Title: Arabidopsis thaliana HSP17.6C (17.6 kDa class I heat shock protein 3)

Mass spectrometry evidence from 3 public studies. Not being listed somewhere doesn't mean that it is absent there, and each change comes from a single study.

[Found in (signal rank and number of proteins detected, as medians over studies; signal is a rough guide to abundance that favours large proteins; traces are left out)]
- seed  #960 of 1400 (1 study)
- dry seed  #1400 of 2800 (1 study)

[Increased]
- wild-type Arabidopsis thaliana seedlings; heat acclimation (37 °C, 4.5 h) vs control 22 °C, wild type: 49× (n=3)
- rof1 rof2 double mutant Arabidopsis thaliana seedlings; heat acclimation (37 °C, 4.5 h) vs control 22 °C, rof1 rof2 double mutant: 92× (n=3)